# NADH dehydrogenase [ubiquinone] 1 alpha subcomplex assembly factor 3 (Ndufaf3) in Mus musculus

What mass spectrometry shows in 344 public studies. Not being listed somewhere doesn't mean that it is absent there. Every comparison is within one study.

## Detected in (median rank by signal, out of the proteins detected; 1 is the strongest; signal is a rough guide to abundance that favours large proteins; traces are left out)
• dentate gyrus  #670 of 4700 (1 study)
• frontal cortex  #760 of 4200 (1 study)
• left ventricle  #860 of 4700 (6 studies, 520 to 2000)
• right ventricle  #870 of 4800 (4 studies, 570 to 1700)
• adipose tissue  #1200 of 6500 (1 study)
• cortex  #1200 of 6700 (1 study)
• heart infarct border zone  #840 of 2900 (1 study)
• mini-oocytes  #1300 of 6000 (1 study)
• heart  #1000 of 3500 (34 studies, middle half 710 to 1400)
• cardiomyocytes  #780 of 1800 (3 studies, 720 to 2000)
• intestinal epithelial cells  #1700 of 7300 (1 study)
• astrocytes  #1600 of 6200 (1 study)
• kidney tubules  #1500 of 6100 (2 studies, 1200 to 1900)
• brown adipose tissue  #1300 of 4500 (10 studies, middle half 1100 to 1900)
• primary hepatocytes  #1500 of 4900 (2 studies, 1300 to 1600)
• full-grown oocytes  #1500 of 4200 (1 study)
• C2C12 myotubes  #1800 of 5300 (2 studies, 1000 to 2500)
• BV-2 cells  #2200 of 8100 (1 study)
• muscle  #1500 of 3500 (1 study)
• skeletal muscle fibers  #1100 of 1800 (1 study)
• hepatocytes  #1700 of 3900 (5 studies, 690 to 3700)
• spinal cord stem cell cultures  #2400 of 7700 (1 study)
• soleus muscle  #1900 of 4800 (5 studies, 1600 to 2800)
• Neuro-2a cells  #2300 of 6900 (3 studies, 2000 to 3200)
• right atrium  #2000 of 5500 (2 studies, 2000 to 2100)
• hepatoma cells  #2600 of 8600 (1 study)
• skeletal muscle  #1700 of 3700 (10 studies, middle half 1600 to 2200)
• gastrocnemius muscle  #1800 of 3800 (4 studies, 1500 to 2300)
• ovary  #2600 of 7900 (1 study)
• left atrium  #2100 of 5300 (2 studies, 2000 to 2200)
• hypothalamus  #2300 of 6300 (5 studies, 2200 to 2600)
• bone marrow inflammatory monocytes  #2400 of 6700 (1 study)
• colon  #2800 of 8800 (3 studies, 1800 to 4200)
• lens fiber cells  #1500 of 2300 (1 study)
• pancreatic islets  #2900 of 8400 (3 studies, 2700 to 3000)
• heart left ventricle  #2100 of 4200 (5 studies, 670 to 3500)
• microglia  #2700 of 7000 (3 studies, 2700 to 3800)
• hematopoietic progenitor cells  #2700 of 6600 (1 study)
• dorsal root ganglion  #2900 of 7900 (3 studies, 2300 to 3400)
• hippocampus  #2400 of 5400 (20 studies, middle half 1800 to 3400)
• large intestine  #2800 of 7300 (1 study)
• kidney  #2500 of 5700 (21 studies, middle half 1700 to 2900)
• J774A.1 cells  #2600 of 5900 (1 study)
• pancreas  #2900 of 7400 (2 studies, 2800 to 3000)
• liver  #2500 of 5300 (60 studies, middle half 1900 to 3100)
• immortalized bone marrow-derived macrophages  #2700 of 6300 (1 study)
• quadriceps muscle  #2400 of 4700 (2 studies, 2300 to 2400)
• intestine  #2800 of 6200 (2 studies, 2000 to 3500)
• brain  #2700 of 6000 (24 studies, middle half 2000 to 3400)
• colon epithelium (Mus musculus with Citrobacter rodentium)  #2800 of 6300 (1 study)
• gonadal adipose tissue  #2800 of 6400 (1 study)
• thoracic aorta  #3200 of 7900 (1 study)
• liver-recruited macrophages  #2400 of 4600 (1 study)
• CD8+ T cells  #3000 of 6900 (6 studies, 2600 to 4600)
• brain endothelial cells  #2700 of 5500 (3 studies, 2200 to 3000)
• spinal cord  #2600 of 5400 (2 studies, 2300 to 3000)
• cortical neurons  #2900 of 6500 (2 studies, 2600 to 3200)
• small intestine  #3000 of 6900 (1 study)
• proximal colon  #2800 of 5900 (1 study)
• cerebellum  #2900 of 6500 (4 studies, 2300 to 3500)
• primary neurons  #3600 of 9200 (1 study)
• midbrain  #2700 of 5100 (1 study)
• primary myoblasts  #3000 of 6000 (1 study)
• distal colon  #3000 of 6000 (1 study)
• retina  #2800 of 5400 (6 studies, 1900 to 4600)
• naive CD4+ T cells  #2500 of 4200 (2 studies, 2000 to 3000)
• RAW264.7 cells  #2800 of 5300 (3 studies, 1700 to 3400)
• striatum  #3000 of 5700 (5 studies, 2500 to 5300)
• gonadal white adipocytes  #3500 of 7600 (1 study)
• cerebral cortex  #3200 of 6700 (8 studies, middle half 2900 to 3700)
• submandibular gland  #2500 of 3900 (1 study)
• neural retina  #3100 of 6200 (2 studies, 2600 to 3700)
• oocytes  #2800 of 4700 (2 studies, 2300 to 3200)
• reprogrammed hepatocytes  #2500 of 3800 (1 study)
• marginal zone B cells  #2800 of 4900 (1 study)
• splenic marginal zone B cells  #2800 of 4900 (1 study)
• sperm  #2600 of 4200 (1 study)
• hippocampal neurons  #3500 of 7300 (2 studies, 2600 to 4300)
• stomach  #3500 of 7700 (3 studies, 2300 to 5000)
• late 2-cell embryo  #2900 of 5200 (2 studies, 2400 to 3500)
• IMG microglial cells  #3600 of 7700 (2 studies, 3500 to 3700)
• circle of Willis  #2600 of 4000 (1 study)
• small intestine epithelium  #2900 of 4900 (1 study)
• sciatic nerve  #3400 of 7000 (3 studies, 3300 to 3600)
• nucleus accumbens  #3000 of 5400 (1 study)
• embryonic stem cells  #3400 of 6800 (7 studies, 1100 to 4700)
• thalamus  #3900 of 8800 (1 study)
• glomeruli  #4200 of 9700 (1 study)
• prefrontal cortex  #3400 of 6200 (3 studies, 3000 to 4000)
• CD4+ T cells  #3600 of 7100 (5 studies, 2500 to 5100)
• Paneth cells (Mus musculus with Salmonella enterica)  #2900 of 4600 (1 study)
• glomerulus  #3700 of 7400 (2 studies, 3300 to 4200)
• ileum  #3400 of 6100 (1 study)
• blastocyst  #3100 of 5200 (2 studies, 3000 to 3300)
• Paneth cells  #3000 of 4600 (1 study)
• MIN6 cells  #4000 of 8300 (1 study)
• activated CD4+ T cells  #3000 of 4800 (1 study)
• morula  #2900 of 4300 (2 studies, 2000 to 3700)
• B16-F10 cells  #3800 of 7400 (1 study)
• cardiac outflow tract  #3500 of 6200 (1 study)
• MII oocytes  #3200 of 5200 (2 studies, 2800 to 3700)
• corpus callosum  #3000 of 4500 (1 study)
• peritoneal macrophages  #3700 of 6800 (1 study)
• mast cells  #3700 of 6600 (1 study)
• Hoxb8 progenitor cells  #3100 of 4800 (1 study)
• gastric epithelial cells  #3000 of 4400 (1 study)
• lung tumor  #3400 of 5500 (1 study)
• subcutaneous white adipose tissue  #3600 of 6100 (3 studies, 2800 to 3600)
• BMA3.1A7 cells  #3400 of 5500 (1 study)
• retinal progenitor cells  #3200 of 4700 (1 study)
• embryonic fibroblasts  #3900 of 6900 (7 studies, 2300 to 5400)
• mIMCD3 cells  #3500 of 5400 (1 study)
• spleen B cells  #3700 of 5900 (2 studies, 3500 to 3900)
• colon epithelial cells  #4000 of 6800 (3 studies, 2800 to 5100)
• pancreatic cancer cells  #4100 of 7100 (1 study)
• spleen  #4500 of 8200 (6 studies, 4200 to 5700)
• paw skin  #4100 of 6900 (2 studies, 3800 to 4400)
• spinal cord neural stem cells  #3700 of 5400 (1 study)
• cytotoxic T cells  #4100 of 6700 (2 studies, 3700 to 4500)
• γδT17 cells  #4000 of 6100 (1 study)
• NSC-34 cells  #4100 of 6300 (1 study)
• forebrain  #4500 of 7600 (1 study)
• T cells  #4000 of 6100 (1 study)
• Th2 cells  #4400 of 7200 (1 study)
• kidney glomerulus  #4900 of 8800 (1 study)
• activated B cells  #4600 of 7800 (2 studies, 4200 to 5100)
• lung  #4400 of 7000 (7 studies, 1900 to 5700)
• B cells  #4300 of 6800 (2 studies, 3700 to 5000)
• subcutaneous adipose tissue  #5000 of 8700 (1 study)
• diaphragm  #4200 of 6100 (1 study)
• ML-1 cells  #4600 of 7000 (1 study)
• visceral adipose tissue  #5100 of 8700 (1 study)
• posterior presomitic mesoderm  #4700 of 7400 (1 study)
• somites  #4800 of 7500 (1 study)
• thymus  #5000 of 7900 (2 studies, 4700 to 5200)
• fibroblasts  #5000 of 7900 (1 study)
• anterior presomitic mesoderm  #4900 of 7500 (1 study)
• bone marrow  #5000 of 7600 (2 studies, 3800 to 6100)
• cultured microglia  #4800 of 7000 (1 study)
• C2C12 cells  #5000 of 7200 (1 study)
• spinal cord macrophages  #5500 of 8400 (1 study)
• mammary xenograft tumor (Homo sapiens with Mus musculus)  #5600 of 8100 (1 study)
• blood progenitor cells  #5700 of 8300 (1 study)

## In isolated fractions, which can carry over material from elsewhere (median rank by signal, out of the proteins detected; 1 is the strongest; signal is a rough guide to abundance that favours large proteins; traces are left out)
• brown adipose tissue, mitochondria  #180 of 1100 (2 studies, 160 to 200)
• brain, mitochondria  #330 of 1900 (1 study)
• heart, mitochondria  #290 of 1300 (4 studies, 180 to 360)
• heart, membranes  #850 of 3800 (2 studies, 560 to 1100)
• mesothelial cells, membranes  #1200 of 6000 (1 study)
• bone marrow, membranes  #1400 of 8500 (1 study)
• small intestinal epithelial cells, membranes  #1600 of 6400 (1 study)
• kidney, nuclear extract  #2100 of 7200 (1 study)

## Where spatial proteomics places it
• mitochondrion  liver, E14TG2a cells

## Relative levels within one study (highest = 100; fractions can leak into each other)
• brown adipose tissue mitochondria 100, heart mitochondria 69, kidney mitochondria 30, liver mitochondria 19
• kidney 100, lung 62, spleen 26
• BV-2 cells 100, microglia 27, cultured microglia 12
• heart 100, skeletal muscle 31, brain 27, kidney 26, down to spleen 7
• dorsal spinal cord 100, dorsal root ganglion 55, sciatic nerve 39, paw skin 24
• fractions of 4T1 cells: motile vesicles 100, blebbisomes 66, 2800 g pellet 48, large extracellular vesicles 13, down to small extracellular vesicles 7

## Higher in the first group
• brain of C57BL/6J mice | 4 weeks vs 1 week of age | 1.8-fold (n=9)
• brown adipose tissue of mice | 12 weeks high-fat diet vs chow diet, in wild type | 1.4-fold (n=4)
• primary CD4+ T cells from mice transduced with an empty vector | CD3/CD28 activation for 24 h vs non-stimulated, empty vector | 1.7-fold (n=4)
• primary CD4+ T cells from mice transduced with an empty vector | CD3/CD28 activation for 48 h vs non-stimulated, empty vector | 1.8-fold (n=4)
• kidney of C57BL/6J mice | 4 weeks vs 1 week of age | 3-fold (n=10)
• liver tissue of adult male C57BL/6N mice on a chow diet | IMT vs vehicle, both on a chow diet | 1.5-fold (n=3)
• liver tissue of adult male C57BL/6N mice on a high-fat diet | IMT vs vehicle, both on a high-fat diet | 1.9-fold (n=3)
• ultrapure mitochondria isolated from liver of adult male C57BL/6N mice on a chow diet | IMT vs vehicle, both on a chow diet | 1.8-fold (n=3)
• ultrapure mitochondria isolated from liver of adult male C57BL/6N mice on a high-fat diet | IMT vs vehicle, both on a high-fat diet | 2-fold (n=3)
• liver of C57BL/6J mice | 4 weeks vs 1 week of age | 2.6-fold (n=10)
• primary hepatocytes isolated from liver of adult male C57BL/6NTac mice and 2D-cultured vs liver of adult male C57BL/6NTac mice | 24 h 2D culture of primary hepatocytes vs whole liver | 3.5-fold (n=8)
• YFP-high sorted Purkinje neurons of mice | Mfn2 knockout vs control, at 8 weeks | 1.7-fold (n=3)
• subcutaneous white adipose tissue of male C57BL/6J mice | cold (5 °C) vs thermoneutral (30 °C), 3 weeks | 3.4-fold (n=5)
• triceps muscle of mice | exercise training vs sedentary | 2.2-fold (n=5)

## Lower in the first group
• splenic follicular B cells from mice, sorted and activated in culture with anti-IgM and IL-4 for 24 h | Myc knockout vs control | 2-fold (n=3)
• CD19+ B cells sorted from lymph nodes of adult C57BL/6 mice | LPS and IL-4 (24 h) vs naive | 1.7-fold (n=3)
• B cells purified from lymph nodes of adult C57BL/6 mice | anti-IgM + anti-CD40 (40 h) vs naive | 1.6-fold (n=3)
• membrane fraction of bone marrow cells from INR leukemic mice co-cultured with bone marrow endothelial cells | Compound 27 Elovl1 inhibitor (7 days) vs vehicle | 1.8-fold (n=3)
• isolated colonic epithelial cells of mice | epithelial Dhps deletion vs floxed control, both infected with Citrobacter rodentium | 3-fold (n=3)
• in vitro activated cytotoxic T lymphocytes from mouse, maintained in IL-2 | Usp30 knockout vs wild type, IL-2 maintained | 5.8-fold (n=4)
• in vitro activated cytotoxic T lymphocytes from mouse, maintained in IL-2 | Usp30 knockout vs wild type, both restimulated with anti-CD3 for 4.5 h | 5-fold (n=4)
• in vitro activated cytotoxic T lymphocytes from mouse, maintained in IL-2 | Usp30 knockout vs wild type, both restimulated with anti-CD3 for 4.5 h plus cycloheximide | 7-fold (n=4)
• heart tissue of mice | heterozygous Chchd10 mutant knock-in vs wild type | 1.8-fold (n=4)
• hearts of mice | AAV wild-type Rbm20 vs PBS, in wild-type mice | 1.3-fold (n=4)
• hearts of mice | Rbm20-R636Q homozygous (DCM) vs wild type, both given PBS | 1.4-fold (n=4)
• kidney of mice with hepatocyte-specific Uox deletion and control mice | liver-specific Uox knockout vs control | 1.6-fold (n=6)
• mouse kidney medullary (KM) cells | ethanol vs untreated, in Bbs4 knockout cells | quantified only in Bbs4 KO untreated (n=3)
• liver of male C57BL/6 mice | CCl4 vs olive oil control | 1.5-fold (n=3)
• liver of mice | advanced NASH (fibrotic) vs normal | 1.6-fold (n=8)
• sorted male germ cells from mouse testis | early diplotene vs late pachytene spermatocytes | 1.8-fold (n=3)

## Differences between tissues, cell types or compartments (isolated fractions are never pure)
• extracellular vesicles from mouse 4T1 breast cancer cells | MoVes vs small EVs | 15-fold higher (n=3)
• extracellular vesicles from mouse 4T1 breast cancer cells | MoVes vs large EVs | 6.9-fold higher (n=3)
• Mus musculus | isolated brain endothelial cells vs full brain tissue | 2.1-fold lower (n=4)
• Mus musculus | dorsal spinal cord vs dorsal root ganglia | 1.8-fold higher (n=6)
• Mus musculus mitochondria | kidney vs liver | 1.6-fold higher (n=5)
• Mus musculus mitochondria | liver vs heart | 3.7-fold lower (n=5)
• Mus musculus | lung vs kidney | 1.9-fold lower (n=3)
• Mus musculus nuclear extract | lung vs liver, ZT10 | 2.4-fold lower (n=3)